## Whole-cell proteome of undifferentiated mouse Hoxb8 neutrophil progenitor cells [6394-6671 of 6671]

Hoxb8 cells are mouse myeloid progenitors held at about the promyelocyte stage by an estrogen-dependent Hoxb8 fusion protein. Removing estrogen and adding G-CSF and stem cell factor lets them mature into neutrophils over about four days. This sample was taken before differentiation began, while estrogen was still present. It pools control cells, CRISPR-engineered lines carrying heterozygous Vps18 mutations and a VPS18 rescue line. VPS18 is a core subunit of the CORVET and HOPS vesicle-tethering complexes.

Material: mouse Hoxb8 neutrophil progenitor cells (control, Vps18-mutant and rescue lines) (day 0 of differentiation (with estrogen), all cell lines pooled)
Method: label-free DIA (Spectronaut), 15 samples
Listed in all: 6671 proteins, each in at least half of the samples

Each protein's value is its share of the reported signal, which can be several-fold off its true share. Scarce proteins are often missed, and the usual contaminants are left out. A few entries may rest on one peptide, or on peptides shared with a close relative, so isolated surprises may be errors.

Nek6 [Q9ES70]: 3.3 ppm; Stxbp4 [Q9WV89]: 3.3 ppm; Acer3 [Q9D099]: 3.3 ppm; Cp [Q61147]: 3.3 ppm; Atp23 [G3UW46]: 3.3 ppm; Rbsn [Q80Y56]: 3.3 ppm; Cbx6 [Q9DBY5]: 3.2 ppm; Jmjd7 [P0C872]: 3.2 ppm; Zbtb40 [Q6PCS8]: 3.2 ppm; Spata13 [Q5DU57]: 3.2 ppm; Hide1 [Q75VT8]: 3.2 ppm; Mocos [Q14CH1]: 3.2 ppm; Chm [Q9QXG2]: 3.2 ppm; Pc [Q05920]: 3.2 ppm; Tnfrsf21 [Q9EPU5]: 3.2 ppm; Srebf2 [Q3U1N2]: 3.2 ppm; Klhl25 [Q8R2P1]: 3.2 ppm; Inpp5k [Q8C5L6]: 3.2 ppm; Cnnm2 [Q3TWN3]: 3.2 ppm; Ppp1r13l [Q5I1X5]: 3.2 ppm; Mindy2 [Q6PDI6]: 3.2 ppm; Aktip [Q64362]: 3.2 ppm; Slc25a40 [Q8BGP6]: 3.2 ppm.
Hps5 [P59438]: 3.2 ppm; Atg9a [Q68FE2]: 3.2 ppm; Arhgap32 [Q811P8]: 3.2 ppm; Tbc1d7 [Q9D0K0]: 3.1 ppm; Lrba [A0A0A6YXL6]: 3.1 ppm; Ect2 [Q07139]: 3.1 ppm; Tbc1d8 [Q9Z1A9]: 3.1 ppm; Rnf123 [Q5XPI3]: 3.1 ppm; Sema4d [O09126]: 3.1 ppm; Sirt4 [Q8R216]: 3.1 ppm; Dpy19l1 [A6X919]: 3.1 ppm; Eurl [Q9D7G4]: 3.1 ppm; Cd180 [Q62192]: 3.1 ppm; Nckipsd [Q9ESJ4]: 3.1 ppm; Rhob [P62746]: 3 ppm; Gpbp1l1 [Q6NZP2]: 3 ppm; Gimap6 [Q8K349]: 3 ppm; Mthfd2l [D3YZG8]: 3 ppm; Tecpr2 [Q3UH45]: 3 ppm; Aldob [Q91Y97]: 3 ppm; Idnk [Q8R0J8]: 3 ppm; Map4k2 [Q61161]: 3 ppm; Col1a2 [Q01149]: 3 ppm.
Ttc32 [Q9DAC7]: 3 ppm; Setdb1 [O88974]: 3 ppm; Gramd1b [Q80TI0]: 3 ppm; Akt1s1 [Q9D1F4]: 3 ppm; Tube1 [Q9D6T1]: 3 ppm; Pabir1 [Q9DB52]: 3 ppm; Igfals [P70389]: 3 ppm; Plekhm1 [Q7TSI1]: 3 ppm; Bad [Q61337]: 3 ppm; Rexo1 [Q7TT28]: 2.9 ppm; Ccdc137 [Q8R0K4]: 2.9 ppm; Ifnar1 [P33896]: 2.9 ppm; Pank1 [Q8K4K6]: 2.9 ppm; Trim5 [D3YYU4]: 2.9 ppm; Znf652 [Q5DU09]: 2.9 ppm; L3mbtl3 [Q8BLB7]: 2.9 ppm; Umad1 [E0CXP6]: 2.9 ppm; Dxo [O70348]: 2.9 ppm; Tifa [Q793I8]: 2.9 ppm; Tnks1bp1 [P58871]: 2.9 ppm; Usp45 [Q8K387]: 2.8 ppm; Itprip [Q3TNL8]: 2.8 ppm; Mctp1 [E9PV86]: 2.8 ppm.
Klra1 [P20937]: 2.8 ppm; Atn1 [O35126]: 2.8 ppm; Cd300lf [Q6SJQ7]: 2.8 ppm; Fcgrt [Q61559]: 2.8 ppm; Gstt2 [Q61133]: 2.8 ppm; Mettl17 [Q3U2U7]: 2.8 ppm; Pam [P97467]: 2.8 ppm; Tubgcp6 [G5E8P0]: 2.8 ppm; Fam118a [Q91YN1]: 2.7 ppm; Fitm2 [P59266]: 2.7 ppm; Map3k6 [Q9WTR2]: 2.7 ppm; Slc9a9 [Q8BZ00]: 2.7 ppm; Clec10a [P49300]: 2.7 ppm; Nfix [P70257]: 2.7 ppm; Ap4b1 [Q9WV76]: 2.7 ppm; Fer [P70451]: 2.7 ppm; Tsen2 [Q6P7W5]: 2.7 ppm; Hpgds [Q9JHF7]: 2.7 ppm; Tnfrsf26 [P83626]: 2.7 ppm; Med31 [Q9CXU1]: 2.6 ppm; Zfp26 [P10076]: 2.6 ppm; Nr2f6 [P43136]: 2.6 ppm; Clec4a [Q9QZ15]: 2.6 ppm.
Pigq [Q9QYT7]: 2.6 ppm; Mcam [Q8R2Y2]: 2.6 ppm; Mbtd1 [Q6P5G3]: 2.6 ppm; Efcab14 [Q8BGQ6]: 2.5 ppm; Glce [Q9EPS3]: 2.5 ppm; Ankh [Q9JHZ2]: 2.5 ppm; Vps13d [B1ART1]: 2.5 ppm; Zmynd11 [Q8R5C8]: 2.5 ppm; Pask [Q8CEE6]: 2.5 ppm; Bmp2k [Q91Z96]: 2.5 ppm; Poli [Q6R3M4]: 2.5 ppm; Pglyrp1 [O88593]: 2.5 ppm; Dzip3 [Q7TPV2]: 2.5 ppm; Asb1 [Q9WV74]: 2.5 ppm; Mastl [Q8C0P0]: 2.5 ppm; Lsm10 [Q8QZX5]: 2.5 ppm; Nfkbia [Q9Z1E3]: 2.5 ppm; Inpp4a [D3YUL8]: 2.5 ppm; Cyp4f3 [Q99N16]: 2.5 ppm; Ptov1 [Q91VU8]: 2.5 ppm; Zfp729a [Q4QQP3]: 2.5 ppm; Alg14 [Q9D081]: 2.4 ppm; Itpr2 [Q9Z329]: 2.4 ppm.
Dgkq [Q6P5E8]: 2.4 ppm; Cramp1 [Q6PG95]: 2.4 ppm; Slc4a2 [P13808]: 2.4 ppm; Zfp292 [Q9Z2U2]: 2.4 ppm; Slc16a6 [B1AT66]: 2.4 ppm; Wdsub1 [Q9D0I6]: 2.4 ppm; Resf1 [Q5DTW7]: 2.4 ppm; Zcchc10 [Q9CX48]: 2.4 ppm; Gbp7 [Q91Z40]: 2.4 ppm; Heca [Q3V1N5]: 2.3 ppm; Fcgr4 [A0A0B4J1G0]: 2.3 ppm; Slc6a9 [P28571]: 2.3 ppm; Irak1 [Q62406]: 2.3 ppm; Tnks [Q6PFX9]: 2.3 ppm; Snrk [Q8VDU5]: 2.2 ppm; Arhgap21 [Q6DFV3]: 2.2 ppm; Dguok [Q9QX60]: 2.2 ppm; Znrf1 [Q91V17]: 2.2 ppm; Serpina11 [Q8CIE0]: 2.2 ppm; Ulbp1 [D2CKI9]: 2.2 ppm; Adam9 [Q61072]: 2.2 ppm; Fancg [Q9EQR6]: 2.2 ppm; Cep164 [Q5DU05]: 2.2 ppm.
Cul7 [Q8VE73]: 2.2 ppm; C1rl [Q3UZ09]: 2.2 ppm; Tep1 [P97499]: 2.1 ppm; Cop1 [Q9R1A8]: 2.1 ppm; Alg10b [Q3UGP8]: 2.1 ppm; Samd4b [Q80XS6]: 2.1 ppm; Tcp11l2 [Q8K1H7]: 2.1 ppm; Lnx2 [Q91XL2]: 2.1 ppm; Chi3l1 [Q61362]: 2.1 ppm; Tmem161b [Q8C2L6]: 2.1 ppm; Itpkb [B2RXC2]: 2.1 ppm; Lrrk2 [Q5S006]: 2.1 ppm; Znf526 [Q8BI66]: 2.1 ppm; Plekhm2 [Q80TQ5]: 2.1 ppm; Ccp110 [Q7TSH4]: 2.1 ppm; Fyco1 [Q8VDC1]: 2 ppm; Cep120 [Q7TSG1]: 2 ppm; Ptprb [B2RU80]: 2 ppm; Camp [P51437]: 2 ppm; Fkbp7 [O54998]: 2 ppm; Pcgf6 [Q99NA9]: 2 ppm; Padi4 [Q9Z183]: 2 ppm; Gatad1 [Q920S3]: 2 ppm.
Wdr53 [Q9DB94]: 2 ppm; Med26 [Q7TN02]: 2 ppm; Pnpla8 [Q8K1N1]: 2 ppm; Cd9 [P40240]: 1.9 ppm; Rfx7 [F8VPJ6]: 1.9 ppm; Mtx3 [D3YTP3]: 1.9 ppm; Rit1 [P70426]: 1.9 ppm; Atg16l2 [Q6KAU8]: 1.9 ppm; Rab12 [P35283]: 1.9 ppm; Zfp954 [Q7TNU5]: 1.9 ppm; Mcub [Q810S1]: 1.9 ppm; Ing1 [Q9QXV3]: 1.9 ppm; Bcorl1 [A2AQH4]: 1.9 ppm; Maml3 [D4QGC2]: 1.9 ppm; Angptl3 [Q9R182]: 1.9 ppm; Aff1 [O88573]: 1.8 ppm; Cpeb4 [Q7TN98]: 1.8 ppm; Tmem62 [Q8BXJ9]: 1.8 ppm; Kat14 [Q8CID0]: 1.8 ppm; Rpgrip1l [Q8CG73]: 1.8 ppm; Atg4a [Q8C9S8]: 1.8 ppm; Trappc14 [Q3UTZ3]: 1.8 ppm; Lsm5 [P62322]: 1.8 ppm.
Kctd7 [Q8BJK1]: 1.7 ppm; Cenpl [Q3U3S3]: 1.7 ppm; Arl6 [O88848]: 1.7 ppm; Slc43a2 [Q8CGA3]: 1.7 ppm; Lgalsl [Q8VED9]: 1.7 ppm; Snapc4 [Q8BP86]: 1.7 ppm; Antxr2 [Q6DFX2]: 1.7 ppm; Gm21985 [Q6P6P5]: 1.7 ppm; Ctnnb1 [Q02248]: 1.7 ppm; Gch1 [Q05915]: 1.6 ppm; Fam114a1 [Q9D281]: 1.6 ppm; P3h3 [Q8CG70]: 1.6 ppm; Sgms2 [Q9D4B1]: 1.6 ppm; Tnfrsf18 [O35714]: 1.6 ppm; Dhx57 [Q6P5D3]: 1.6 ppm; Sbno2 [Q7TNB8]: 1.6 ppm; Scai [Q8C8N2]: 1.5 ppm; Mapt [P10637]: 1.5 ppm; Sema3d [Q8BH34]: 1.5 ppm; Rmnd5b [Q91YQ7]: 1.5 ppm; Itih5 [Q8BJD1]: 1.5 ppm; Tgfbr2 [Q62312]: 1.5 ppm; Bfar [Q8R079]: 1.5 ppm.
Dop1b [Q3UHQ6]: 1.5 ppm; 2410002F23Rik [A0A087WSJ7]: 1.5 ppm; Xiap [Q60989]: 1.5 ppm; Cdc7 [Q9Z0H0]: 1.5 ppm; Usp30 [Q3UN04]: 1.5 ppm; Znf296 [E9Q6W4]: 1.5 ppm; Cblb [Q3TTA7]: 1.4 ppm; Fry [E9Q8I9]: 1.4 ppm; Gcnt2 [Q6T5E4]: 1.4 ppm; Nfia [Q02780]: 1.4 ppm; Pbx3 [O35317]: 1.4 ppm; Cln5 [Q3UMW8]: 1.4 ppm; Setd1b [Q8CFT2]: 1.4 ppm; Ccnd3 [P30282]: 1.4 ppm; Nrp2 [O35375]: 1.3 ppm; Lrig2 [Q52KR2]: 1.3 ppm; Znf865 [Q3U3I9]: 1.3 ppm; Elavl2 [Q60899]: 1.3 ppm; Zdhhc17 [Q80TN5]: 1.3 ppm; Arhgap35 [Q91YM2]: 1.3 ppm; Slfn2 [Q9Z0I6]: 1.3 ppm; Ipcef1 [Q5DU31]: 1.3 ppm; Nfe2 [Q07279]: 1.3 ppm.
Ippk [Q6P1C1]: 1.2 ppm; Tmco3 [Q8BH01]: 1.2 ppm; Cyria [Q8BHZ0]: 1.2 ppm; Pet117 [P0DJF2]: 1.2 ppm; Lgals3 [P16110]: 1.2 ppm; Pknox1 [O70477]: 1.1 ppm; Tirap [H3BKL1]: 1.1 ppm; Kdm6b [Q5NCY0]: 1.1 ppm; Cenpm [Q9CQA0]: 1.1 ppm; Csgalnact1 [Q8BJQ9]: 1.1 ppm; Dop1a [Q8BL99]: 1.1 ppm; Ankrd22 [Q9D3J5]: 1.1 ppm; Usp31 [E9Q6Y8]: 1.1 ppm; Myo19 [Q5SV80]: 1 ppm; Col2a1 [P28481]: 0.98 ppm; Cdkn2b [P55271]: 0.97 ppm; Armh3 [Q6PD19]: 0.97 ppm; Oscp1 [Q8BHW2]: 0.95 ppm; Wdcp [Q6NV72]: 0.89 ppm; Lrrc75a [Q7TSF4]: 0.88 ppm; Samd9l [Q69Z37]: 0.88 ppm; Ppp1r3d [A2AJW4]: 0.87 ppm; Kctd9 [Q80UN1]: 0.86 ppm.
Tmem50b [Q9D1X9]: 0.86 ppm; Tpmt [O55060]: 0.86 ppm; Dgka [O88673]: 0.85 ppm; Asb3 [Q9WV72]: 0.82 ppm; Iqcb1 [Q8BP00]: 0.81 ppm; Agpat1 [O35083]: 0.79 ppm; Adck5 [Q80V03]: 0.77 ppm; Slc12a7 [Q9WVL3]: 0.76 ppm; Mitochondrial protein C2orf69 homolog (Q9D9H8): 0.76 ppm; Rnase4 [Q9JJH1]: 0.74 ppm; Nedd9 [O35177]: 0.69 ppm; Lysmd1 [Q9D0E3]: 0.68 ppm; Usp40 [Q8BWR4]: 0.65 ppm; Rflnb [Q5SVD0]: 0.57 ppm; Mink1 [Q9JM52]: 0.55 ppm; Evi2a [P20934]: 0.54 ppm; Ccdc126 [Q8BIS8]: 0.52 ppm; Cav2 [Q9WVC3]: 0.51 ppm; Peak1 [Q69Z38]: 0.51 ppm; Egfl7 [Q9QXT5]: 0.46 ppm; Kdelr2 [Q9CQM2]: 0.42 ppm; Rinl [Q80UW3]: 0.4 ppm; Nbeal1 [E9PYP2]: 0.34 ppm.
Rfxank [Q9Z205]: 0.3 ppm; Irgc [Q8C262]: 0.27 ppm.